# 5573673 – PKS_ER domain-containing protein in Aedes aegypti

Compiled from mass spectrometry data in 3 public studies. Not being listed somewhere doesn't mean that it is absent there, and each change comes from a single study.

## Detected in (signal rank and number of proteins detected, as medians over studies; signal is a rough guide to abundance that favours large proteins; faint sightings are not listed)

* Aag-2 cells — rank 3 of 1400 (1 study)
* Aag-2 cells (Aedes aegypti with Chikungunya virus) — rank 4 of 1300 (1 study)
* testis (Aedes aegypti with Wolbachia pipientis) — rank 90 of 2400 (1 study)
* embryo (Aedes aegypti with Wolbachia pipientis) — rank 84 of 1000 (1 study)
* larva — rank 220 of 860 (1 study)
* adult female — rank 300 of 450 (1 study)